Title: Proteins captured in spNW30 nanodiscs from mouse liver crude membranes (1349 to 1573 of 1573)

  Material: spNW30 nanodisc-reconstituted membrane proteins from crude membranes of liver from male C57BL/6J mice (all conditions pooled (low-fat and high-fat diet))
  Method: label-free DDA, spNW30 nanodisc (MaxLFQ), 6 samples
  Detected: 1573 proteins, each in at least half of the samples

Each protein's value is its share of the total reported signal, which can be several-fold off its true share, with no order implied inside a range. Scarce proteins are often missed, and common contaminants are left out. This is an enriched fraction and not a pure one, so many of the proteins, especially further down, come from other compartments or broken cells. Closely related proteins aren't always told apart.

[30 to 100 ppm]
  Abca8b
  Aco1
  Acot13
  Adrm1
  Ahsg
  Ak4
  Aoc3
  Asah1
  Atp6v1e1
  C1galt1c1
  Capns1
  Ceacam1
  Clint1
  Clptm1l
  Copb2
  Cox6a2
  Ctnnb1
  Cybb
  Cyfip1
  Cyp39a1
  Ddrgk1
  Ddx3x
  Dhdh
  Dpagt1
  Eef1d
  Eif1
  Eif3j1
  Epm2a
  Esd
  Esyt2
  Fads6
  Fbxo6
  Fdps
  Gart
  Gk
  Glmp
  Gltpd2
  Hibadh
  Hnrnpa2b1
  Iqgap2
  Itga2b
  Lamtor5
  Lap3
  Lgals8
  Lipe
  Lman2l
  Marchf5
  Mavs
  Mfn1
  Mif
  Mov10
  Mrpl27
  Mrpl37
  Mrps18b
  Mrps24
  Mrps25
  Mycbp
  Nars1
  Nat8f5
  Ndst1
  Nme3
  Nudc
  Ogfod3
  Ormdl1
  Pfkm
  Pigt
  Pigu
  Pip4p1
  Pla2g12b
  Psen2
  Ptges3
  Pygb
  Qprt
  Ran
  Reep3
  Rpl14
  Rpl36a
  Rpl4
  Ruvbl1
  S100a10
  Sema4a
  Septin7
  Sf3a2
  Slc35b2
  Snrpc
  Sppl2a
  Sptbn1
  Srp54
  Srp68
  St3gal1
  Tardbp
  Timm44
  Tmem106b
  Tmem256
  Tmem63b
  Ube2d3
  Ugt1a2
  Uqcc3
  Vars1
  Vnn1
  Yipf5
  Ywhaq

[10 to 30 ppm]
  Abcg5
  Acot4
  Acsl4
  Agps
  Aifm2
  Ak2
  Ampd2
  Ano10
  Anxa5
  B4galt1
  Bche
  Calcrl
  Cap1
  Ccdc127
  Ccdc167
  Chchd1
  Clcn7
  Cmpk1
  Cryab
  Cryz
  Ctbp1
  Ctsc
  Cyp4a12b
  Dars2
  Denr
  Deptor
  Dhodh
  Dhrs4
  Dpp4
  Eif2s3x
  Eif3b
  Elovl1
  Emc9
  Entpd1
  Esam
  Ethe1
  Fabp1
  Fh
  Fmo4
  Ghdc
  Ghitm
  Golga7
  Gosr1
  Gpr182
  H2aj
  Hax1
  Herpud1
  Hsdl2
  Htra2
  Igf2r
  Igtp
  Immp2l
  Impdh2
  Itgav
  Itgb3
  Itgb5
  Kras
  Lnpk
  Lrrc8a
  Lsr
  Mars1
  Mia2
  Mmaa
  Mrpl1
  Mrpl18
  Mrpl21
  Mrpl38
  Mrpl4
  Mrpl49
  Mrps14
  Nags
  Nfs1
  Pcbd1
  Pi4k2a
  Prpsap2
  Psma1
  Psmd5
  Q8WUR0 – Protein C19orf12 homolog
  Qars1
  Rap2c
  Reep5
  Rft1
  Rnf121
  Rpl10a
  Rpl5
  Rpl6
  Rps6
  Ruvbl2
  Selenoh
  Shtn1
  Sigirr
  Sirt2
  Slc44a1
  Snx2
  Srp19
  St6gal1
  Stx5
  Tfrc
  Tgm2
  Tln1
  Tmed3
  Tmx4
  Trim28
  Txnrd1
  Vat1
  Vti1b
  Yif1b
  Zc3hav1

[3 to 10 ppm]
  Aspg
  Bcam
  Golim4
  Kng1
  Mospd2
  Nherf2
  Sec23b
  Slc22a7
  Snap47
  Tmed1
  Uroc1

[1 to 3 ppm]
  Birc6
  Ceacam2
  Palld

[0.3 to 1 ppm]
  C2cd2l